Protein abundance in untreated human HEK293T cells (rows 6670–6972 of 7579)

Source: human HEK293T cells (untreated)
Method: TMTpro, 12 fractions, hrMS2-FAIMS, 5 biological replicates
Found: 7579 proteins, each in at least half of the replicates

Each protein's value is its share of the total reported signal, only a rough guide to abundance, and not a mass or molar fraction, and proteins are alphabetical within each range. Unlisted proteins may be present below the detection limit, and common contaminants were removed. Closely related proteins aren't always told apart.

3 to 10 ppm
ABCB6 ATP-binding cassette sub-family B member 6 [Q9NP58]
ACADL Long-chain specific acyl-CoA dehydrogenase, mitochondrial [P28330]
ADGRL3 Adhesion G protein-coupled receptor L3 [Q9HAR2]
AFF1 AF4/FMR2 family member 1 [P51825]
AGAP1 Arf-GAP with GTPase, ANK repeat and PH domain-containing protein 1 [Q9UPQ3]
AGFG2 Arf-GAP domain and FG repeat-containing protein 2 [O95081]
AGPAT5 1-acyl-sn-glycerol-3-phosphate acyltransferase epsilon [Q9NUQ2]
AJUBA LIM domain-containing protein ajuba [Q96IF1]
AKIRIN2 Akirin-2 [Q53H80]
AKTIP AKT-interacting protein [Q9H8T0]
ALG14 UDP-N-acetylglucosamine transferase subunit ALG14 [Q96F25]
ALG6 Dolichyl pyrophosphate Man9GlcNAc2 alpha-1,3-glucosyltransferase [Q9Y672]
ALG9 Alpha-1,2-mannosyltransferase ALG9 [Q9H6U8]
ANKRD13C Ankyrin repeat domain-containing protein 13C [Q8N6S4]
ANKRD44 Serine/threonine-protein phosphatase 6 regulatory ankyrin repeat subunit B [Q8N8A2]
AP1G2 AP-1 complex subunit gamma-like 2 [O75843]
APOO MICOS complex subunit MIC26 [Q9BUR5]
ARFRP1 ADP-ribosylation factor-related protein 1 [Q13795]
ARID5B AT-rich interactive domain-containing protein 5B [Q14865]
ARL15 ADP-ribosylation factor-like protein 15 [Q9NXU5]
ARNT2 Aryl hydrocarbon receptor nuclear translocator 2 [Q9HBZ2]
ARRDC1 Arrestin domain-containing protein 1 [Q8N5I2]
ARVCF Splicing regulator ARVCF [O00192]
ASAP3 Arf-GAP with SH3 domain, ANK repeat and PH domain-containing protein 3 [Q8TDY4]
ASXL1 Polycomb group protein ASXL1 [Q8IXJ9]
ATF4 Cyclic AMP-dependent transcription factor ATF-4 [P18848]
ATF7 Cyclic AMP-dependent transcription factor ATF-7 [P17544]
ATP8A1 Phospholipid-transporting ATPase IA [Q9Y2Q0]
AUNIP Aurora kinase A- and ninein-interacting protein [Q9H7T9]
B9D1 B9 domain-containing protein 1 [Q9UPM9]
BAK1 Bcl-2 homologous antagonist/killer [Q16611]
BCL9L B-cell CLL/lymphoma 9-like protein [Q86UU0]
BDNF Neurotrophic factor BDNF precursor form [P23560]
BLOC1S4 Biogenesis of lysosome-related organelles complex 1 subunit 4 [Q9NUP1]
BPGM Bisphosphoglycerate mutase [P07738]
BTBD2 BTB/POZ domain-containing protein 2 [Q9BX70]
C1GALT1C1 C1GALT1-specific chaperone 1 [Q96EU7]
C2orf76 UPF0538 protein C2orf76 [Q3KRA6]
C7orf25 UPF0415 protein C7orf25 [Q9BPX7]
CARD19 Caspase recruitment domain-containing protein 19 [Q96LW7]
CAVIN1 Caveolae-associated protein 1 [Q6NZI2]
CBFA2T2 Protein CBFA2T2 [O43439]
CBR4 ####Carbonyl reductase family member 4 [H0Y962]
CCDC106 Coiled-coil domain-containing protein 106 [Q9BWC9]
CCDC57 Coiled-coil domain-containing protein 57 [Q2TAC2]
CCDC61 Centrosomal protein CCDC61 [Q9Y6R9]
CCPG1 Cell cycle progression protein 1 [Q9ULG6]
CDC42EP2 Cdc42 effector protein 2 [O14613]
CDCA4 Cell division cycle-associated protein 4 [Q9BXL8]
CEP72 Centrosomal protein of 72 kDa [Q9P209]
CEP85L Centrosomal protein of 85 kDa-like [Q5SZL2]
CHKB Choline/ethanolamine kinase [Q9Y259]
CHMP4C Charged multivesicular body protein 4c [Q96CF2]
CIBAR1 CBY1-interacting BAR domain-containing protein 1 [A1XBS5]
CISD3 CDGSH iron-sulfur domain-containing protein 3, mitochondrial [P0C7P0]
CLCN5 H(+)/Cl(-) exchange transporter 5 [P51795]
CLDND1 Claudin domain-containing protein 1 [Q9NY35]
CMTR2 Cap-specific mRNA (nucleoside-2'-O-)-methyltransferase 2 [Q8IYT2]
CNNM4 Metal transporter CNNM4 [Q6P4Q7]
COL14A1 Collagen alpha-1(XIV) chain [Q05707]
COMMD3 COMM domain-containing protein 3 [R4GMX3]
COX18 Cytochrome c oxidase assembly protein COX18, mitochondrial [Q8N8Q8]
DCLRE1C Protein artemis [Q96SD1]
DEAF1 Deformed epidermal autoregulatory factor 1 homolog [O75398]
DECR2 Peroxisomal 2,4-dienoyl-CoA reductase [(3E)-enoyl-CoA-producing] [Q9NUI1]
DEF8 Differentially expressed in FDCP 8 homolog [Q6ZN54]
DENND1A DENN domain-containing protein 1A [Q8TEH3]
DENND4A C-myc promoter-binding protein [Q7Z401]
DENND4B DENN domain-containing protein 4B [O75064]
DLX1 Homeobox protein DLX-1 [P56177]
DLX6 Homeobox protein DLX-6 [P56179]
DNAJC24 DnaJ homolog subfamily C member 24 [Q6P3W2]
DOCK6 Dedicator of cytokinesis protein 6 [Q96HP0]
DPM3 Dolichol-phosphate mannosyltransferase subunit 3 [Q9P2X0]
EDEM2 ER degradation-enhancing alpha-mannosidase-like protein 2 [Q9BV94]
EFNA5 Ephrin-A5 [P52803]
EFNB3 Ephrin-B3 [Q15768]
ELK1 ETS domain-containing protein Elk-1 [P19419]
EMC3 ER membrane protein complex subunit 3 [Q9P0I2]
EMC4 ER membrane protein complex subunit 4 [Q5J8M3]
EMC6 ER membrane protein complex subunit 6 [Q9BV81]
ENOSF1 Mitochondrial enolase superfamily member 1 [Q7L5Y1]
ENPP4 Bis(5'-adenosyl)-triphosphatase ENPP4 [Q9Y6X5]
EPHA4 Ephrin type-A receptor 4 [P54764]
EPHA6 Ephrin type-A receptor 6 [Q9UF33]
ESCO1 N-acetyltransferase ESCO1 [Q5FWF5]
ESRRG Estrogen-related receptor gamma [P62508]
ETV3 ETS translocation variant 3 [P41162]
EXOG Nuclease EXOG, mitochondrial [Q9Y2C4]
EXTL3 Exostosin-like 3 [O43909]
F8A1 40-kDa huntingtin-associated protein [P23610]
FAAP100 Fanconi anemia core complex-associated protein 100 [Q0VG06]
FAM135A Protein FAM135A [Q9P2D6]
FAM185A Protein FAM185A [Q8N0U4]
FAM20B Glycosaminoglycan xylosylkinase [O75063]
FAM50B Protein FAM50B [Q9Y247]
FANCG Fanconi anemia group G protein [O15287]
FAT1 Protocadherin Fat 1 [Q14517]
FBXO17 F-box only protein 17 [Q96EF6]
FBXO4 F-box only protein 4 [Q9UKT5]
FHIP1B FHF complex subunit HOOK-interacting protein 1B [Q8N612]
FRMD6 FERM domain-containing protein 6 [Q96NE9]
FRMD8 FERM domain-containing protein 8 [Q9BZ67]
GALM Galactose mutarotase [Q96C23]
GATAD1 GATA zinc finger domain-containing protein 1 [Q8WUU5]
GEMIN7 Gem-associated protein 7 [Q9H840]
GGNBP2 Gametogenetin-binding protein 2 [Q9H3C7]
GHDC GH3 domain-containing protein [Q8N2G8]
GLI2 Zinc finger protein GLI2 [P10070]
GNPTG N-acetylglucosamine-1-phosphotransferase subunit gamma [Q9UJJ9]
GPAM Glycerol-3-phosphate acyltransferase 1, mitochondrial [Q9HCL2]
GPATCH3 G patch domain-containing protein 3 [Q96I76]
GPR107 Protein GPR107 [Q5VW38]
GPR180 Integral membrane protein GPR180 [Q86V85]
GPR89A Golgi pH regulator A [B7ZAQ6]
GZF1 GDNF-inducible zinc finger protein 1 [Q9H116]
HELZ2 3'-5' exoribonuclease HELZ2 [Q9BYK8]
HIVEP2 Transcription factor HIVEP2 [P31629]
HIVEP3 Transcription factor HIVEP3 [Q5T1R4]
HMCN1 Hemicentin-1 [Q96RW7]
HOXC9 Homeobox protein Hox-C9 [P31274]
HSD17B8 (3R)-3-hydroxyacyl-CoA dehydrogenase [Q92506]
HUS1 Checkpoint protein HUS1 [O60921]
IDUA Alpha-L-iduronidase [P35475]
IFI35 Interferon-induced 35 kDa protein [P80217]
IFT20 ####Intraflagellar transport protein 20 homolog [J3QRH2]
IFT52 Intraflagellar transport protein 52 homolog [Q9Y366]
ING5 Inhibitor of growth protein 5 [Q8WYH8]
INO80C INO80 complex subunit C [Q6PI98]
INO80D INO80 complex subunit D [Q53TQ3]
ISOC2 Isochorismatase domain-containing protein 2 [Q96AB3]
ITGA1 Integrin alpha-1 [P56199]
ITPR1 Inositol 1,4,5-trisphosphate-gated calcium channel ITPR1 [Q14643]
JRK Jerky protein homolog [O75564]
KBTBD6 Kelch repeat and BTB domain-containing protein 6 [Q86V97]
KCTD2 BTB/POZ domain-containing protein KCTD2 [Q14681]
KGD4 Alpha-ketoglutarate dehydrogenase component 4 [P82909]
KIAA1586 E3 SUMO-protein ligase KIAA1586 [Q9HCI6]
KIAA2013 Uncharacterized protein KIAA2013 [Q8IYS2]
KIFAP3 Kinesin-associated protein 3 [Q92845]
KIRREL1 Kin of IRRE-like protein 1 [Q96J84]
KLF13 Krueppel-like factor 13 [Q9Y2Y9]
KLHDC3 Kelch domain-containing protein 3 [Q9BQ90]
KLHL42 Kelch-like protein 42 [Q9P2K6]
KPNA5 Importin subunit alpha-6 [O15131]
KPTN KICSTOR complex protein kaptin [Q9Y664]
LAMA5 Laminin subunit alpha-5 [O15230]
LDB1 LIM domain-binding protein 1 [Q86U70]
LMTK2 Serine/threonine-protein kinase LMTK2 [Q8IWU2]
LPIN2 Phosphatidate phosphatase LPIN2 [Q92539]
LRCH4 Leucine-rich repeat and calponin homology domain-containing protein 4 [O75427]
LRRC49 Leucine-rich repeat-containing protein 49 [Q8IUZ0]
MASTL Serine/threonine-protein kinase greatwall [Q96GX5]
MBD6 Methyl-CpG-binding domain protein 6 [Q96DN6]
MBTPS1 Membrane-bound transcription factor site-1 protease [Q14703]
MED7 Mediator of RNA polymerase II transcription subunit 7 [O43513]
METTL9 Protein-L-histidine N-pros-methyltransferase [Q9H1A3]
MEX3B RNA-binding protein MEX3B [Q6ZN04]
MFGE8 Lactadherin [Q08431]
MKKS Alternative protein MKKS [Q9HB66]
MLYCD Malonyl-CoA decarboxylase, mitochondrial [O95822]
MMADHC Cobalamin trafficking protein CblD [Q9H3L0]
MRPL33 Large ribosomal subunit protein bL33m [O75394]
MRPL42 Large ribosomal subunit protein mL42 [Q9Y6G3]
MT-ND4 NADH-ubiquinone oxidoreductase chain 4 [P03905]
MTCL3 Microtubule cross-linking factor 3 [Q5TF21]
NACC2 Nucleus accumbens-associated protein 2 [Q96BF6]
NDRG4 Protein NDRG4 [Q9ULP0]
NDUFB5 NADH dehydrogenase [ubiquinone] 1 beta subcomplex subunit 5, mitochondrial [O43674]
NDUFB8 NADH dehydrogenase [ubiquinone] 1 beta subcomplex subunit 8, mitochondrial [O95169]
NECTIN1 Nectin-1 [Q15223]
NEK3 Serine/threonine-protein kinase Nek3 [P51956]
NFYA Nuclear transcription factor Y subunit alpha [P23511]
NHEJ1 Non-homologous end-joining factor 1 [Q9H9Q4]
NMI N-myc-interactor [Q13287]
NR2C1 Nuclear receptor subfamily 2 group C member 1 [P13056]
NR2C2AP Nuclear receptor 2C2-associated protein [Q86WQ0]
NSMAF Protein FAN [Q92636]
NT5C 5'(3')-deoxyribonucleotidase, cytosolic type [Q8TCD5]
NUDT1 Oxidized purine nucleoside triphosphate hydrolase [P36639]
OCLN Occludin [Q16625]
P3H4 Endoplasmic reticulum protein SC65 [Q92791]
PAX3 Paired box protein Pax-3 [P23760]
PCGF5 Polycomb group RING finger protein 5 [Q86SE9]
PEX12 Peroxisome assembly protein 12 [O00623]
PEX2 Peroxisome biogenesis factor 2 [P28328]
PLCD1 1-phosphatidylinositol 4,5-bisphosphate phosphodiesterase delta-1 [P51178]
PLCD3 1-phosphatidylinositol 4,5-bisphosphate phosphodiesterase delta-3 [Q8N3E9]
PLD6 Mitochondrial cardiolipin hydrolase [Q8N2A8]
PLEKHG2 Pleckstrin homology domain-containing family G member 2 [Q9H7P9]
PLEKHM3 Pleckstrin homology domain-containing family M member 3 [Q6ZWE6]
PNMA2 Paraneoplastic antigen Ma2 [Q9UL42]
PNPLA6 Patatin-like phospholipase domain-containing protein 6 [Q8IY17]
POLR1H DNA-directed RNA polymerase I subunit RPA12 [Q9P1U0]
PPP2R5B Serine/threonine-protein phosphatase 2A 56 kDa regulatory subunit beta isoform [Q15173]
PRDM6 Putative histone-lysine N-methyltransferase PRDM6 [Q9NQX0]
PRG4 Proteoglycan 4 [Q92954]
PRKAB2 5'-AMP-activated protein kinase subunit beta-2 [O43741]
PRKCQ Protein kinase C theta type [Q04759]
PRKG1 cGMP-dependent protein kinase 1 [Q13976]
PRR3 Proline-rich protein 3 [P79522]
PRUNE1 Exopolyphosphatase PRUNE1 [Q86TP1]
PSMG3 Proteasome assembly chaperone 3 [Q9BT73]
PTPRA Receptor-type tyrosine-protein phosphatase alpha [P18433]
PTPRK Receptor-type tyrosine-protein phosphatase kappa [Q15262]
PUSL1 tRNA pseudouridine synthase-like 1 [Q8N0Z8]
PXMP2 Peroxisomal membrane protein 2 [Q9NR77]
RAB11A Ras-related protein Rab-11A [P62491]
RAB11FIP4 Rab11 family-interacting protein 4 [Q86YS3]
RAB27A Ras-related protein Rab-27A [P51159]
RAB29 Ras-related protein Rab-7L1 [O14966]
RAB39B Ras-related protein Rab-39B [Q96DA2]
RAB3C Ras-related protein Rab-3C [Q96E17]
RAB9A Ras-related protein Rab-9A [P51151]
RAD51B DNA repair protein RAD51 homolog 2 [O15315]
RALGAPA2 Ral GTPase-activating protein subunit alpha-2 [Q2PPJ7]
RAP2B Ras-related protein Rap-2b [P61225]
RBBP9 Serine hydrolase RBBP9 [O75884]
RBPMS RNA-binding protein with multiple splicing [Q93062]
RCAN1 Calcipressin-1 [P53805]
REEP2 Receptor expression-enhancing protein 2 [Q9BRK0]
REEP3 Receptor expression-enhancing protein 3 [Q6NUK4]
RNASEH1 Ribonuclease H1 [O60930]
RNF166 E3 ubiquitin-protein ligase RNF166 [Q96A37]
RNF5 E3 ubiquitin-protein ligase RNF5 [Q99942]
RTKN2 Rhotekin-2 [Q8IZC4]
S100A10 Protein S100-A10 [P60903]
SCMH1 Polycomb protein SCMH1 [Q96GD3]
SDHD Succinate dehydrogenase [ubiquinone] cytochrome b small subunit, mitochondrial [O14521]
SEC11A Signal peptidase complex catalytic subunit SEC11A [P67812]
SERPINE2 Glia-derived nexin [P07093]
SEZ6L2 Seizure 6-like protein 2 [Q6UXD5]
SKP2 S-phase kinase-associated protein 2 [Q13309]
SLC27A2 Long-chain fatty acid transport protein 2 [O14975]
SLC30A6 Zinc transporter 6 [Q6NXT4]
SLC35A5 UDP-sugar transporter protein SLC35A5 [Q9BS91]
SLC38A9 Neutral amino acid transporter 9 [Q8NBW4]
SLF2 SMC5-SMC6 complex localization factor protein 2 [Q8IX21]
SMARCD3 SWI/SNF-related matrix-associated actin-dependent regulator of chromatin subfamily D member 3 [Q6STE5]
SOAT1 Sterol O-acyltransferase 1 [P35610]
SPATA31D1 Spermatogenesis-associated protein 31D1 [Q6ZQQ2]
SPATA33 Spermatogenesis-associated protein 33 [Q96N06]
SPATA7 Spermatogenesis-associated protein 7 [Q9P0W8]
SPC25 Kinetochore protein Spc25 [Q9HBM1]
SPCS1 Signal peptidase complex subunit 1 [A0A5F9YFS9]
SSBP3 Single-stranded DNA-binding protein 3 [Q9BWW4]
STX8 Syntaxin-8 [Q9UNK0]
STXBP5 Syntaxin-binding protein 5 [Q5T5C0]
STYX Serine/threonine/tyrosine-interacting protein [Q8WUJ0]
SVIP Small VCP/p97-interacting protein [Q8NHG7]
SYNM Synemin [O15061]
TAF1B TATA box-binding protein-associated factor RNA polymerase I subunit B [Q53T94]
TANGO2 Transport and Golgi organization protein 2 homolog [Q6ICL3]
TASP1 Threonine aspartase 1 [Q9H6P5]
TBC1D1 TBC1 domain family member 1 [Q86TI0]
TBC1D14 TBC1 domain family member 14 [Q9P2M4]
TBKBP1 TANK-binding kinase 1-binding protein 1 [A7MCY6]
TCF7 Transcription factor 7 [P36402]
TECPR2 Tectonin beta-propeller repeat-containing protein 2 [O15040]
TEDC1 Tubulin epsilon and delta complex protein 1 [Q86SX3]
TEPSIN AP-4 complex accessory subunit Tepsin [Q96N21]
TFAP4 Transcription factor AP-4 [Q01664]
TIGD2 Tigger transposable element-derived protein 2 [Q4W5G0]
TIMM21 Mitochondrial import inner membrane translocase subunit Tim21 [Q9BVV7]
TMEM205 Transmembrane protein 205 [Q6UW68]
TMEM63B Mechanosensitive cation channel TMEM63B [Q5T3F8]
TOMM40L Mitochondrial import receptor subunit TOM40B [Q969M1]
TRAF5 TNF receptor-associated factor 5 [O00463]
TRAK1 Trafficking kinesin-binding protein 1 [Q9UPV9]
TRIM36 E3 ubiquitin-protein ligase TRIM36 [Q9NQ86]
TRPT1 tRNA 2'-phosphotransferase 1 [Q86TN4]
TSPAN13 Tetraspanin-13 [O95857]
TTLL5 Tubulin polyglutamylase TTLL5 [Q6EMB2]
TUBGCP6 Gamma-tubulin complex component 6 [Q96RT7]
TYW1 S-adenosyl-L-methionine-dependent tRNA 4-demethylwyosine synthase TYW1 [Q9NV66]
UBE2J1 Ubiquitin-conjugating enzyme E2 J1 [Q9Y385]
UBE3D E3 ubiquitin-protein ligase E3D [Q7Z6J8]
UBL7 Ubiquitin-like protein 7 [Q96S82]
USE1 Vesicle transport protein USE1 [Q9NZ43]
USP53 Ubiquitin carboxyl-terminal hydrolase 53 [Q70EK8]
VAMP3 Vesicle-associated membrane protein 3 [Q15836]
VKORC1L1 Vitamin K epoxide reductase complex subunit 1-like protein 1 [Q8N0U8]
VMA12 Vacuolar ATPase assembly protein VMA12 [Q8N511]
VPS37C Vacuolar protein sorting-associated protein 37C [A5D8V6]
WWP2 NEDD4-like E3 ubiquitin-protein ligase WWP2 [O00308]
XPA DNA repair protein complementing XP-A cells [P23025]
ZBED3 Zinc finger BED domain-containing protein 3 [Q96IU2]
ZBTB39 Zinc finger and BTB domain-containing protein 39 [O15060]
ZBTB7A Zinc finger and BTB domain-containing protein 7A [O95365]
ZDHHC13 Palmitoyltransferase ZDHHC13 [Q8IUH4]
ZFP36L1 mRNA decay activator protein ZFP36L1 [Q07352]
ZNF274 Neurotrophin receptor-interacting factor homolog [Q96GC6]
ZNF316 Zinc finger protein 316 [A6NFI3]
ZNF384 Zinc finger protein 384 [Q8TF68]
ZNF428 Zinc finger protein 428 [Q96B54]
ZNF608 Zinc finger protein 608 [Q9ULD9]
ZNF71 Endothelial zinc finger protein induced by tumor necrosis factor alpha [Q9NQZ8]
ZNF93 Zinc finger protein 93 [P35789]
ZNFX1 NFX1-type zinc finger-containing protein 1 [Q9P2E3]
ZNG1E Zinc-regulated GTPase metalloprotein activator 1E [Q5RIA9]
ZNHIT1 Zinc finger HIT domain-containing protein 1 [O43257]
ZSCAN25 Zinc finger and SCAN domain-containing protein 25 [Q6NSZ9]
ZSWIM8 Zinc finger SWIM domain-containing protein 8 [A7E2V4]